## Rattus norvegicus Ubiquitin-conjugating enzyme E2 D3 (Ube2d3)

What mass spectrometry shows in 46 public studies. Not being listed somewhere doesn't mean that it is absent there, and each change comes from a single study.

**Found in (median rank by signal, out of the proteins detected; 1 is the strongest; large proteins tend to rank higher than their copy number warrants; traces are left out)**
  testis | no. 270 of 3100 (3 studies, 260 to 270)
  INS-1E cells | no. 520 of 10000 (1 study)
  submandibular gland | no. 390 of 4700 (1 study)
  heart primordium | no. 490 of 7200 (1 study)
  primitive heart tube | no. 540 of 7100 (1 study)
  spleen | no. 360 of 2600 (1 study)
  cerebellar white matter | no. 510 of 4900 (1 study)
  brain | no. 420 of 2800 (5 studies, 410 to 1000)
  INS-1 832/13 cells | no. 460 of 3200 (1 study)
  skeletal muscle | no. 440 of 2600 (2 studies, 340 to 540)
  cerebellum molecular layer | no. 650 of 5100 (1 study)
  lung | no. 660 of 5100 (3 studies, 460 to 6900)
  kidney | no. 620 of 4000 (4 studies, 590 to 670)
  PC12 cells | no. 720 of 3900 (1 study)
  INS-1 cells | no. 820 of 5000 (1 study)
  cerebral cortex | no. 730 of 3900 (1 study)
  spermatids | no. 780 of 4200 (1 study)
  cardiomyocytes | no. 770 of 4000 (1 study)
  RCS cells | no. 730 of 3400 (1 study)
  urine | no. 560 of 1900 (1 study)
  bone marrow mesenchymal stromal cells | no. 1100 of 7300 (1 study)
  heart | no. 910 of 4200 (5 studies, 560 to 1200)
  trigeminal ganglion | no. 1000 of 4800 (1 study)
  spinal cord | no. 1000 of 4900 (3 studies, 310 to 2100)
  spermatocytes | no. 1000 of 4300 (1 study)
  liver | no. 810 of 2600 (7 studies, 570 to 1400)
  cultured neuronal cells | no. 1300 of 6300 (1 study)
  right ventricle | no. 1200 of 5300 (1 study)
  hippocampus | no. 1300 of 4800 (5 studies, 750 to 5000)
  cerebrospinal fluid | no. 580 of 990 (1 study)
  left ventricle | no. 1600 of 5400 (1 study)
  medial amygdala | no. 1500 of 4500 (1 study)
  cortical neurons | no. 1600 of 4700 (1 study)
  neocortex | no. 1300 of 3300 (1 study)
  heart ventricle | no. 1200 of 2100 (1 study)
  left atrium | no. 2100 of 5600 (1 study)
  Sertoli cells | no. 2000 of 4400 (1 study)
  right atrium | no. 2400 of 5700 (1 study)
  lateral septum | no. 2100 of 3800 (1 study)
  frontal cortex | no. 2800 of 6700 (1 study)
  atrial cardiomyocytes | no. 2300 of 4400 (1 study)

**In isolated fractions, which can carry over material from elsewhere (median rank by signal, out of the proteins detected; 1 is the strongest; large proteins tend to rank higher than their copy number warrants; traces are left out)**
  INS-1E cells, cytoplasm | no. 230 of 6800 (1 study)

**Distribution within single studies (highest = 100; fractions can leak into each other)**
  testis 100, kidney 59, skeletal muscle 56, lung 40
  testis 100, brain 72, kidney 53, liver 44
  fractions of INS-1E cells: cytoplasm 100, whole 33, membranes 3, nucleus 2

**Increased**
  membrane-enriched fraction of rat L6 myoblast cell line differentiated into myotubes | 1 day of differentiation vs undifferentiated myoblasts | 1.3x (n=3)
  membrane-enriched fraction of rat L6 myoblast cell line differentiated into myotubes | 3 days of differentiation vs undifferentiated myoblasts | 1.5x (n=3)
  membrane-enriched fraction of rat L6 myoblast cell line differentiated into myotubes | 7-day myotubes vs undifferentiated myoblasts | 1.8x (n=3)

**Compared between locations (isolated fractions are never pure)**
  Rattus norvegicus brain | synaptic vesicle fraction vs synaptosome fraction | 25x lower (n=3)
  Rattus norvegicus | brain vs liver | 1.6x higher (n=3)
  Rattus norvegicus INS-1E cells | cytoplasm vs total lysate | 2.3x higher (n=3)
  Rattus norvegicus INS-1E cells | membrane fraction vs total lysate | 16x lower (n=3)
  Rattus norvegicus INS-1E cells | nucleus vs total lysate | 18x lower (n=3)
  Rattus norvegicus | lung vs kidney | 1.6x lower (n=4)
  heart tissue of rats | right atrium vs right ventricle | 3.1x lower (n=3)
  Rattus norvegicus | skeletal muscle vs heart | 2.3x higher (n=8, technical repeats)
  Rattus norvegicus | testis vs kidney | 1.8x higher (n=4)
  Rattus norvegicus | testis vs liver | 2x higher (n=3)